# Alternative splicing regulator, putative (PF3D7_1311200) in Plasmodium falciparum

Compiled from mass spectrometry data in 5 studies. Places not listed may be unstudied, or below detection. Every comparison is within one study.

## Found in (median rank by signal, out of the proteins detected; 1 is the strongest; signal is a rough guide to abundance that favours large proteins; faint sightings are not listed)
* asexual blood stage (Plasmodium falciparum with Homo sapiens); no. 1300 of 5900 (1 study)
* gametocytes; no. 1200 of 4300 (1 study)
* cultured cells; no. 1400 of 3800 (2 studies)
* cultured cells (Plasmodium falciparum with Homo sapiens); no. 1500 of 2500 (1 study)
* stage V gametocytes; no. 1500 of 2300 (1 study)